== Soluble proteins of mitochondrial fractions from mouse brown adipose tissue (rows 1–101 of 5686) ==

A mitochondrial fraction was prepared from the brown adipose tissue of control mice and separated into soluble material and insoluble aggregates. This is the soluble part. The design is meant to reveal proteins that become insoluble when LETMD1, an inner-membrane protein needed for normal cristae and heat production in brown adipocytes, is missing.

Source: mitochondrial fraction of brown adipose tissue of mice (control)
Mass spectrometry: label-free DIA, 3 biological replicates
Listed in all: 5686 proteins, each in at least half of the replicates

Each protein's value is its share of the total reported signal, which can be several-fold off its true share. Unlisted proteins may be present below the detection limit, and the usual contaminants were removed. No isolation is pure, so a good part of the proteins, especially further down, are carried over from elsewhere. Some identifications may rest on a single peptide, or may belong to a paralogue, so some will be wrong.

{"rank": 1, "gene": "Hadhb", "protein": "Trifunctional enzyme subunit beta, mitochondrial", "abundance (ppm)": 22000, "seen_in": "3/3"}
{"rank": 2, "gene": "Mdh2", "protein": "Malate dehydrogenase, mitochondrial", "abundance (ppm)": 18000, "seen_in": "3/3"}
{"rank": 3, "gene": "Aco2", "protein": "Aconitate hydratase, mitochondrial", "abundance (ppm)": 16000, "seen_in": "3/3"}
{"rank": 4, "gene": "Hadh", "protein": "Hydroxyacyl-coenzyme A dehydrogenase, mitochondrial", "abundance (ppm)": 14000, "seen_in": "3/3"}
{"rank": 5, "gene": "Etfa", "protein": "Electron transfer flavoprotein subunit alpha, mitochondrial", "abundance (ppm)": 12000, "seen_in": "3/3"}
{"rank": 6, "gene": "Dlat", "protein": "Dihydrolipoyllysine-residue acetyltransferase component of pyruvate dehydrogenase complex, mitochondrial", "abundance (ppm)": 12000, "seen_in": "3/3"}
{"rank": 7, "gene": "Sdhb", "protein": "Succinate dehydrogenase [ubiquinone] iron-sulfur subunit, mitochondrial", "abundance (ppm)": 12000, "seen_in": "3/3"}
{"rank": 8, "gene": "Pdha1", "protein": "Pyruvate dehydrogenase E1 component subunit alpha, somatic form, mitochondrial", "abundance (ppm)": 10000, "seen_in": "3/3"}
{"rank": 9, "gene": "Ndufa4", "protein": "Cytochrome c oxidase subunit NDUFA4", "abundance (ppm)": 9600, "seen_in": "3/3"}
{"rank": 10, "gene": "Slc25a5", "protein": "ADP/ATP translocase 2", "abundance (ppm)": 9400, "seen_in": "3/3"}
{"rank": 11, "gene": "Suclg1", "protein": "Succinate--CoA ligase [ADP/GDP-forming] subunit alpha, mitochondrial", "abundance (ppm)": 9300, "seen_in": "3/3"}
{"rank": 12, "gene": "Pdhb", "protein": "Pyruvate dehydrogenase E1 component subunit beta, mitochondrial", "abundance (ppm)": 9000, "seen_in": "3/3"}
{"rank": 13, "gene": "Acaa2", "protein": "3-ketoacyl-CoA thiolase, mitochondrial", "abundance (ppm)": 8500, "seen_in": "3/3"}
{"rank": 14, "gene": "Slc25a4", "protein": "ADP/ATP translocase 1", "abundance (ppm)": 8400, "seen_in": "3/3"}
{"rank": 15, "gene": "Cox6c", "protein": "Cytochrome c oxidase subunit 6C", "abundance (ppm)": 8400, "seen_in": "3/3"}
{"rank": 16, "gene": "Acadm", "protein": "Medium-chain specific acyl-CoA dehydrogenase, mitochondrial", "abundance (ppm)": 8300, "seen_in": "3/3"}
{"rank": 17, "gene": "Cs", "protein": "Citrate synthase, mitochondrial", "abundance (ppm)": 8100, "seen_in": "3/3"}
{"rank": 18, "gene": "Acsl1", "protein": "Long-chain-fatty-acid--CoA ligase 1", "abundance (ppm)": 7600, "seen_in": "3/3"}
{"rank": 19, "gene": "Uqcrc2", "protein": "Cytochrome b-c1 complex subunit 2, mitochondrial", "abundance (ppm)": 7100, "seen_in": "3/3"}
{"rank": 20, "gene": "Eci1", "protein": "Enoyl-CoA delta isomerase 1, mitochondrial", "abundance (ppm)": 6900, "seen_in": "3/3"}
{"rank": 21, "gene": "Acadvl", "protein": "Very long-chain specific acyl-CoA dehydrogenase, mitochondrial", "abundance (ppm)": 6900, "seen_in": "3/3"}
{"rank": 22, "gene": "Gpd2", "protein": "Glycerol-3-phosphate dehydrogenase, mitochondrial", "abundance (ppm)": 6500, "seen_in": "3/3"}
{"rank": 23, "gene": "Hadha", "protein": "Trifunctional enzyme subunit alpha, mitochondrial", "abundance (ppm)": 6500, "seen_in": "3/3"}
{"rank": 24, "gene": "Acadl", "protein": "Long-chain specific acyl-CoA dehydrogenase, mitochondrial", "abundance (ppm)": 6500, "seen_in": "3/3"}
{"rank": 25, "gene": "Anxa5", "protein": "Annexin A5", "abundance (ppm)": 6500, "seen_in": "3/3"}
{"rank": 26, "gene": "Cox4i1", "protein": "Cytochrome c oxidase subunit 4 isoform 1, mitochondrial", "abundance (ppm)": 6100, "seen_in": "3/3"}
{"rank": 27, "gene": "Idh3a", "protein": "Isocitrate dehydrogenase [NAD] subunit alpha, mitochondrial", "abundance (ppm)": 6000, "seen_in": "3/3"}
{"rank": 28, "gene": "Acat1", "protein": "Acetyl-CoA acetyltransferase, mitochondrial", "abundance (ppm)": 5900, "seen_in": "3/3"}
{"rank": 29, "gene": "Phb1", "protein": "Prohibitin 1", "abundance (ppm)": 5900, "seen_in": "3/3"}
{"rank": 30, "gene": "Acot5", "protein": "Acyl-coenzyme A thioesterase 5", "abundance (ppm)": 5700, "seen_in": "2/3"}
{"rank": 31, "gene": "Uqcrc1", "protein": "Cytochrome b-c1 complex subunit 1, mitochondrial", "abundance (ppm)": 5700, "seen_in": "3/3"}
{"rank": 32, "gene": "Aldh2", "protein": "Aldehyde dehydrogenase, mitochondrial", "abundance (ppm)": 5500, "seen_in": "3/3"}
{"rank": 33, "gene": "Ndufa13", "protein": "NADH dehydrogenase [ubiquinone] 1 alpha subcomplex subunit 13", "abundance (ppm)": 5300, "seen_in": "3/3"}
{"rank": 34, "gene": "Atp5mf", "protein": "ATP synthase F(0) complex subunit f, mitochondrial", "abundance (ppm)": 5200, "seen_in": "3/3"}
{"rank": 35, "gene": "Etfb", "protein": "Electron transfer flavoprotein subunit beta", "abundance (ppm)": 5200, "seen_in": "3/3"}
{"rank": 36, "gene": "Ogdh", "protein": "2-oxoglutarate dehydrogenase complex component E1", "abundance (ppm)": 5200, "seen_in": "3/3"}
{"rank": 37, "gene": "Aldh6a1", "protein": "Methylmalonate-semialdehyde/malonate-semialdehyde dehydrogenase [acylating], mitochondrial", "abundance (ppm)": 5100, "seen_in": "3/3"}
{"rank": 38, "gene": "Ndufs1", "protein": "NADH-ubiquinone oxidoreductase 75 kDa subunit, mitochondrial", "abundance (ppm)": 4900, "seen_in": "3/3"}
{"rank": 39, "gene": "Decr1", "protein": "2,4-dienoyl-CoA reductase [(3E)-enoyl-CoA-producing], mitochondrial", "abundance (ppm)": 4900, "seen_in": "3/3"}
{"rank": 40, "gene": "Pccb", "protein": "Propionyl-CoA carboxylase beta chain, mitochondrial", "abundance (ppm)": 4800, "seen_in": "3/3"}
{"rank": 41, "gene": "Hspa9", "protein": "Stress-70 protein, mitochondrial", "abundance (ppm)": 4700, "seen_in": "3/3"}
{"rank": 42, "gene": "Anxa6", "protein": "Annexin A6", "abundance (ppm)": 4600, "seen_in": "3/3"}
{"rank": 43, "gene": "Ndufb10", "protein": "NADH dehydrogenase [ubiquinone] 1 beta subcomplex subunit 10", "abundance (ppm)": 4500, "seen_in": "3/3"}
{"rank": 44, "gene": "Sdha", "protein": "Succinate dehydrogenase [ubiquinone] flavoprotein subunit, mitochondrial", "abundance (ppm)": 4500, "seen_in": "3/3"}
{"rank": 45, "gene": "Ndufb5", "protein": "NADH dehydrogenase [ubiquinone] 1 beta subcomplex subunit 5, mitochondrial", "abundance (ppm)": 4400, "seen_in": "3/3"}
{"rank": 46, "gene": "Ndufs7", "protein": "NADH dehydrogenase [ubiquinone] iron-sulfur protein 7, mitochondrial", "abundance (ppm)": 4300, "seen_in": "3/3"}
{"rank": 47, "gene": "Cox5b", "protein": "Cytochrome c oxidase subunit 5B, mitochondrial", "abundance (ppm)": 4300, "seen_in": "3/3"}
{"rank": 48, "gene": "Ndufs3", "protein": "NADH dehydrogenase [ubiquinone] iron-sulfur protein 3, mitochondrial", "abundance (ppm)": 4300, "seen_in": "3/3"}
{"rank": 49, "gene": "Cox6b1", "protein": "Cytochrome c oxidase subunit 6B1", "abundance (ppm)": 4300, "seen_in": "3/3"}
{"rank": 50, "gene": "Ces1d", "protein": "Carboxylesterase 1D", "abundance (ppm)": 4100, "seen_in": "3/3"}
{"rank": 51, "gene": "Uqcrfs1", "protein": "Cytochrome b-c1 complex subunit Rieske, mitochondrial", "abundance (ppm)": 4100, "seen_in": "3/3"}
{"rank": 52, "gene": "Uqcrb", "protein": "Cytochrome b-c1 complex subunit 7", "abundance (ppm)": 4100, "seen_in": "3/3"}
{"rank": 53, "gene": "Cpt1b", "protein": "Carnitine O-palmitoyltransferase 1, muscle isoform", "abundance (ppm)": 4100, "seen_in": "3/3"}
{"rank": 54, "gene": "Ndufv2", "protein": "NADH dehydrogenase [ubiquinone] flavoprotein 2, mitochondrial", "abundance (ppm)": 4000, "seen_in": "3/3"}
{"rank": 55, "gene": "Mpc2", "protein": "Mitochondrial pyruvate carrier 2", "abundance (ppm)": 3800, "seen_in": "3/3"}
{"rank": 56, "gene": "Ucp1", "protein": "Mitochondrial brown fat uncoupling protein 1", "abundance (ppm)": 3800, "seen_in": "3/3"}
{"rank": 57, "gene": "Ndufa10", "protein": "NADH dehydrogenase [ubiquinone] 1 alpha subcomplex subunit 10, mitochondrial", "abundance (ppm)": 3700, "seen_in": "3/3"}
{"rank": 58, "gene": "Prdx3", "protein": "Thioredoxin-dependent peroxide reductase, mitochondrial", "abundance (ppm)": 3700, "seen_in": "3/3"}
{"rank": 59, "gene": "Echs1", "protein": "Enoyl-CoA hydratase, mitochondrial", "abundance (ppm)": 3700, "seen_in": "3/3"}
{"rank": 60, "gene": "Slc25a1", "protein": "Tricarboxylate transport protein, mitochondrial", "abundance (ppm)": 3600, "seen_in": "3/3"}
{"rank": 61, "gene": "Letm1", "protein": "Mitochondrial proton/calcium exchanger protein", "abundance (ppm)": 3400, "seen_in": "3/3"}
{"rank": 62, "gene": "Atp5f1b", "protein": "ATP synthase F(1) complex catalytic subunit beta, mitochondrial", "abundance (ppm)": 3400, "seen_in": "3/3"}
{"rank": 63, "gene": "Hspe1", "protein": "10 kDa heat shock protein, mitochondrial", "abundance (ppm)": 3400, "seen_in": "3/3"}
{"rank": 64, "gene": "Pcx", "protein": "Pyruvate carboxylase", "abundance (ppm)": 3300, "seen_in": "3/3"}
{"rank": 65, "gene": "Ndufb11", "protein": "NADH dehydrogenase [ubiquinone] 1 beta subcomplex subunit 11, mitochondrial", "abundance (ppm)": 3300, "seen_in": "3/3"}
{"rank": 66, "gene": "Apoo", "protein": "MICOS complex subunit Mic26", "abundance (ppm)": 3300, "seen_in": "3/3"}
{"rank": 67, "gene": "Sucla2", "protein": "Succinate--CoA ligase [ADP-forming] subunit beta, mitochondrial", "abundance (ppm)": 3200, "seen_in": "3/3"}
{"rank": 68, "gene": "Fh", "protein": "Fumarate hydratase, mitochondrial", "abundance (ppm)": 3200, "seen_in": "3/3"}
{"rank": 69, "gene": "Cpt2", "protein": "Carnitine O-palmitoyltransferase 2, mitochondrial", "abundance (ppm)": 3100, "seen_in": "3/3"}
{"rank": 70, "gene": "Atp5f1a", "protein": "ATP synthase F(1) complex subunit alpha, mitochondrial", "abundance (ppm)": 3000, "seen_in": "3/3"}
{"rank": 71, "gene": "Ehd2", "protein": "EH domain-containing protein 2", "abundance (ppm)": 3000, "seen_in": "3/3"}
{"rank": 72, "gene": "Prxl2a", "protein": "Peroxiredoxin-like 2A", "abundance (ppm)": 3000, "seen_in": "3/3"}
{"rank": 73, "gene": "Fasn", "protein": "Fatty acid synthase", "abundance (ppm)": 3000, "seen_in": "3/3"}
{"rank": 74, "gene": "Prdx5", "protein": "Peroxiredoxin-5, mitochondrial", "abundance (ppm)": 2900, "seen_in": "3/3"}
{"rank": 75, "gene": "Ndufs8", "protein": "NADH dehydrogenase [ubiquinone] iron-sulfur protein 8, mitochondrial", "abundance (ppm)": 2900, "seen_in": "3/3"}
{"rank": 76, "gene": "Hspd1", "protein": "60 kDa heat shock protein, mitochondrial", "abundance (ppm)": 2900, "seen_in": "3/3"}
{"rank": 77, "gene": "Phb2", "protein": "Prohibitin-2", "abundance (ppm)": 2900, "seen_in": "3/3"}
{"rank": 78, "gene": "Cycs", "protein": "Cytochrome c, somatic", "abundance (ppm)": 2800, "seen_in": "3/3"}
{"rank": 79, "gene": "Gal3st4", "protein": "Galactose-3-O-sulfotransferase 4", "abundance (ppm)": 2800, "seen_in": "3/3"}
{"rank": 80, "gene": "mt-Nd3", "protein": "NADH-ubiquinone oxidoreductase chain 3", "abundance (ppm)": 2700, "seen_in": "3/3"}
{"rank": 81, "gene": "Dld", "protein": "Dihydrolipoyl dehydrogenase, mitochondrial", "abundance (ppm)": 2700, "seen_in": "3/3"}
{"rank": 82, "gene": "Acad12", "protein": "Acyl-Coenzyme A dehydrogenase family, member 12", "abundance (ppm)": 2700, "seen_in": "3/3"}
{"rank": 83, "gene": "Ndufb7", "protein": "NADH dehydrogenase [ubiquinone] 1 beta subcomplex subunit 7", "abundance (ppm)": 2600, "seen_in": "3/3"}
{"rank": 84, "gene": "Eno1", "protein": "Alpha-enolase", "abundance (ppm)": 2600, "seen_in": "3/3"}
{"rank": 85, "gene": "Ndufs2", "protein": "NADH dehydrogenase [ubiquinone] iron-sulfur protein 2, mitochondrial", "abundance (ppm)": 2600, "seen_in": "3/3"}
{"rank": 86, "gene": "Etfdh", "protein": "Electron transfer flavoprotein-ubiquinone oxidoreductase, mitochondrial", "abundance (ppm)": 2500, "seen_in": "3/3"}
{"rank": 87, "gene": "Idh2", "protein": "Isocitrate dehydrogenase [NADP], mitochondrial", "abundance (ppm)": 2500, "seen_in": "3/3"}
{"rank": 88, "gene": "Gpd1", "protein": "Glycerol-3-phosphate dehydrogenase [NAD(+)], cytoplasmic", "abundance (ppm)": 2500, "seen_in": "3/3"}
{"rank": 89, "gene": "Uqcr10", "protein": "Cytochrome b-c1 complex subunit 9", "abundance (ppm)": 2500, "seen_in": "3/3"}
{"rank": 90, "gene": "Ndufv1", "protein": "NADH dehydrogenase [ubiquinone] flavoprotein 1, mitochondrial", "abundance (ppm)": 2500, "seen_in": "3/3"}
{"rank": 91, "gene": "Hspa8", "protein": "Heat shock cognate 71 kDa protein", "abundance (ppm)": 2400, "seen_in": "3/3"}
{"rank": 92, "gene": "Atp5po", "protein": "ATP synthase peripheral stalk subunit OSCP, mitochondrial", "abundance (ppm)": 2400, "seen_in": "3/3"}
{"rank": 93, "gene": "Ctsb", "protein": "Cathepsin B", "abundance (ppm)": 2400, "seen_in": "3/3"}
{"rank": 94, "gene": "Idh3g", "protein": "Isocitrate dehydrogenase [NAD] subunit gamma 1, mitochondrial", "abundance (ppm)": 2300, "seen_in": "3/3"}
{"rank": 95, "gene": "Sod2", "protein": "Superoxide dismutase [Mn], mitochondrial", "abundance (ppm)": 2300, "seen_in": "3/3"}
{"rank": 96, "gene": "Ndufc2", "protein": "NADH dehydrogenase [ubiquinone] 1 subunit C2", "abundance (ppm)": 2300, "seen_in": "3/3"}
{"rank": 97, "gene": "Hspa5", "protein": "Endoplasmic reticulum chaperone BiP", "abundance (ppm)": 2300, "seen_in": "3/3"}
{"rank": 98, "gene": "Plin1", "protein": "Perilipin-1", "abundance (ppm)": 2200, "seen_in": "3/3"}
{"rank": 99, "gene": "Slc25a20", "protein": "Mitochondrial carnitine/acylcarnitine carrier protein", "abundance (ppm)": 2200, "seen_in": "3/3"}
{"rank": 100, "gene": "Dlst", "protein": "Dihydrolipoyllysine-residue succinyltransferase component of 2-oxoglutarate dehydrogenase complex, mitochondrial", "abundance (ppm)": 2100, "seen_in": "3/3"}
{"rank": 101, "gene": "Ndufb6", "protein": "NADH dehydrogenase [ubiquinone] 1 beta subcomplex subunit 6", "abundance (ppm)": 2100, "seen_in": "3/3"}

Matrix enzymes of the TCA cycle, pyruvate dehydrogenase and beta-oxidation (Hadhb, Mdh2, Aco2, Hadh, Dlat, Pdha1) lead the list. Inner-membrane proteins such as ADP/ATP translocases and subunits of complexes I, III and IV are also prominent, so this fraction is not limited to the matrix. Annexins A5 and A6 rank high and probably reflect membranes carried over from outside the mitochondria.